## Saccharomyces cerevisiae DHR2 – Probable ATP-dependent RNA helicase DHR2

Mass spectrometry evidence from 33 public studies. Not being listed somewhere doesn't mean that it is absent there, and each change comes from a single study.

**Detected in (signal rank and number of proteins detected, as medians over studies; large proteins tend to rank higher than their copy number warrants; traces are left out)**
* cultured cells  rank 2200 of 3900 (22 studies, middle half 1400 to 2500)

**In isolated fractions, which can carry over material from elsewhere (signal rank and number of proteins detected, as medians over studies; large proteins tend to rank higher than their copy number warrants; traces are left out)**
* cultured cells, chromatin  rank 830 of 4300 (2 studies, 760 to 910)
* cultured cells, carbonate-washed membranes  rank 740 of 2900 (1 study)
* cultured cells, nucleus  rank 810 of 3400 (1 study)
* cultured cells, crude membranes  rank 880 of 3500 (1 study)

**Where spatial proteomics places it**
* nucleus  yeast cells

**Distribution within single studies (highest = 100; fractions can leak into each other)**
* fractions of cultured cells: carbonate-washed membranes 100, crude membranes 81, ER membranes, Rtn1 immunoisolation 64, whole 50
* fractions of cultured cells: 78,000 g pellet 100, 24,000 g pellet 77, 12,000 g pellet 52, 6,000 g pellet 41, down to cytosol 19

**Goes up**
* 30 min recovery vs YPE growth, wild type — Saccharomyces cerevisiae cells — 1.8x (n=3)
* 2 h recovery vs YPE growth, wild type — Saccharomyces cerevisiae cells — 2.7x (n=3)

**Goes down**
* tunicamycin (4 h) vs untreated — wild-type Saccharomyces cerevisiae cells grown in SCD medium — 1.9x (n=4)
* Hsf1 depletion with Msn2/Msn4 deletion vs wild type, at 37 °C for 60 min — Saccharomyces cerevisiae cells — 2.1x (n=3)
* desiccated and rehydrated soluble fraction vs total lysate — clarified lysate of Saccharomyces cerevisiae BY4742 cells from log-phase culture — 1.8x (n=3)
* 8 mM DTT (2 h) vs untreated — whole-cell homogenate of Saccharomyces cerevisiae (strain SSY122) cells grown in SCD medium — 1.7x (n=3)
* 2 ug/ml tunicamycin (3 h) vs untreated — whole-cell homogenate of Saccharomyces cerevisiae (strain SSY122) cells grown in SCD medium — 2.6x (n=3)
* ethanol vs glucose as carbon source, wild type — Saccharomyces cerevisiae cells — quantified only in WT glucose (n=4)

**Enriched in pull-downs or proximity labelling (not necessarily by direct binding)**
* GFP-Mrp17 pull-down vs GFP alone — anti-GFP pull-downs from Saccharomyces cerevisiae cells expressing GFP, induced with galactose for 5 h — 3.1x (n=4)

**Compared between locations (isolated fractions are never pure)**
* pellet vs supernatant fraction, unstressed — high-speed sedimentation fractions of cross-linked lysate of Saccharomyces cerevisiae cells expressing Myc-tagged Tpk3 — quantified only in pellet unstressed (n=3)

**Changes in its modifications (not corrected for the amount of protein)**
* S11 phosphorylation (P36009): nitrogen starvation vs exponential growth, wild type — Saccharomyces cerevisiae wild-type cells grown in synthetic dextrose complete medium — 12x lower (n=6)